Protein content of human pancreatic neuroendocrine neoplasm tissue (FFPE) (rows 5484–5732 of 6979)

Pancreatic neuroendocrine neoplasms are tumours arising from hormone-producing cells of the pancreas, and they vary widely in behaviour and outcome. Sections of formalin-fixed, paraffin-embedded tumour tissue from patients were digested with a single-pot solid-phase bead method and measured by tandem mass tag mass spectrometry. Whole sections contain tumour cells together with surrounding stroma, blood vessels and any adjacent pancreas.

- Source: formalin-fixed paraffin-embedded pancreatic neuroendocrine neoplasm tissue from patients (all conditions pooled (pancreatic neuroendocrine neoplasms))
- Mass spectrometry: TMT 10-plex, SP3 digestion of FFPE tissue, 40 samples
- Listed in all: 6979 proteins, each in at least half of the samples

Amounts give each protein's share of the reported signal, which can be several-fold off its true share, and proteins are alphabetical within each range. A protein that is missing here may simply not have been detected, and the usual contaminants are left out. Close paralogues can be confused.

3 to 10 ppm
- AAR2
- AASS
- ABHD17B
- ACOT8
- ADPRH
- AFG2B
- AP5Z1
- APLP2
- ARHGEF37
- ARID2
- ARID4B
- AS3MT
- ASRGL1
- ATF2
- ATF7IP
- ATG4B
- ATXN1L
- B3GNT9
- BAK1
- BIN2
- C15orf40
- C1RL
- CARTPT
- CASP6
- CCDC102A
- CCDC134
- CDC26
- CDCP1
- CDHR2
- CEP41
- CES2
- CETN3
- CHCHD4
- CHD8
- CIT
- CMC2
- CMTM4
- COA4
- COA7
- CPNE2
- CRABP1
- CRACD
- CRADD
- CRYBG1
- CTIF
- CTNND2
- CTSF
- CTSH
- CUL9
- CYBB
- DCAF8
- DCUN1D3
- DEPDC5
- DHX57
- DIP2C
- DNAH7
- DNAJB9
- DNLZ
- DPCD
- DUS2
- DYNLT1
- EFNB3
- EFR3A
- ENDOG
- ERAL1
- ERCC5
- ERGIC2
- ERN1
- ESF1
- FAR1
- FBLN7
- FBXL8
- FBXO4
- FER
- FGD5
- FKBPL
- FMN1
- FMO5
- FRRS1L
- FST
- GAB1
- GFER
- GPX7
- GRB10
- GSPT2
- GTPBP3
- GUCY1A2
- HAT1
- HCFC2
- HIF1AN
- HKDC1
- HSD17B7
- IFT43
- IGHMBP2
- IGHV1-2
- IGSF1
- IL18
- INPP5D
- INTS9
- ISCA1
- ITPRIP
- JMY
- KCNMA1
- KCTD18
- KHNYN
- KIF1B
- KIF4A
- KXD1
- LMTK2
- LPCAT4
- LPGAT1
- LTV1
- MAFK
- MAN1C1
- MAP2K6
- MAP3K3
- MBNL1
- MCUR1
- MED24
- MED6
- MEF2D
- METTL1
- METTL15
- MICALL1
- MIOS
- MLPH
- MMGT1
- MOSPD2
- MPZL1
- MST1
- MTFR1L
- MYPOP
- NAA38
- NAGPA
- NCOA2
- NEB
- NELFCD
- NKTR
- NOL8
- NR0B1
- NR2C2AP
- NRIP2
- NTMT1
- NUBP1
- NUDT16L1
- NVL
- ORC2
- ORMDL2
- PANK2
- PATJ
- PBX1
- PCMTD1
- PDE8A
- PEX1
- PHF1
- PIK3R1
- PIK3R2
- PLEKHD1
- PLSCR1
- PLXNA3
- POLD2
- POLE3
- POLR3D
- POLR3F
- PPIL2
- PPP4C
- PRAG1
- PRDM11
- PRKAA2
- PRKACB
- PRKCI
- PRPF39
- PTPRS
- RASAL1
- RAVER2
- RBM7
- RC3H2
- REM2
- RFC3
- RIC3
- RINT1
- RIOX2
- RNASEH2C
- RNF41
- ROBO1
- RPA3
- RPP25
- RPP38
- RSL24D1
- S100A1
- SEC14L1
- SEC14L2
- SERPINA5
- SERPINB5
- SH2B1
- SH3PXD2A
- SIK3
- SLC12A6
- SLC41A3
- SLC7A2
- SMG8
- SNRPD1
- SP3
- SRSF8
- SRXN1
- STEAP3
- STIM2
- STX6
- TDRD3
- TDRD7
- TGS1
- TK1
- TMEM168
- TMEM179B
- TMEM201
- TMEM231
- TMEM63C
- TRABD
- TRAPPC6B
- TRIM21
- TRIP13
- TRMU
- TTC21B
- TUBGCP4
- TUBGCP5
- TUT1
- TUT4
- UBAP1
- UBR3
- UNC13B
- URB2
- VAMP3
- VCAM1
- VEZT
- VPS26C
- WDR59
- WDR74
- XPOT
- XYLB
- ZDHHC13
- ZDHHC17
- ZFAND6
- ZMYM2
- ZMYM3
- ZNF428
- ZNF629
- ZNFX1
- ZNHIT2
- ZNRD2